== washc5, WASH complex subunit 5 in Danio rerio ==

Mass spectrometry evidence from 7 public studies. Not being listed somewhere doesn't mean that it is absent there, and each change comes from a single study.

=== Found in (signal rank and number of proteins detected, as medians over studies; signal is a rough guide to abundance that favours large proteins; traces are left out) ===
• larval trunk [#960 of 6800 (1 study)]
• brain [#520 of 800 (1 study)]
• retina [#710 of 1300 (1 study)]
• gastrointestinal tract [#800 of 1700 (1 study)]
• PAC2 cells [#3800 of 6400 (1 study)]
• larva [#3700 of 6000 (1 study)]
• embryo [#4200 of 7700 (1 study)]